## Cricetulus griseus I79_024376 (Collagen alpha-2(V) chain) [G3IKH3]

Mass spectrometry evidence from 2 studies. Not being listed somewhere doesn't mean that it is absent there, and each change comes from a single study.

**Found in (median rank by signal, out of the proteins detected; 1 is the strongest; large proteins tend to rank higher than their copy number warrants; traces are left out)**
  CHO-K1GS cells — no. 2900 of 4700 (1 study)

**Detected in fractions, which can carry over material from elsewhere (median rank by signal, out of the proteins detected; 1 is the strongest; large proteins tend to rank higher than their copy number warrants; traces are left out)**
  CHO cells, culture medium — no. 340 of 1400 (1 study)

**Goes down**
  stationary phase (168 h) vs exponential growth phase (96 h) [non-antibody-producing CHO-K1GS cells grown in shake-flask culture]: quantified only in Exponential (n=4)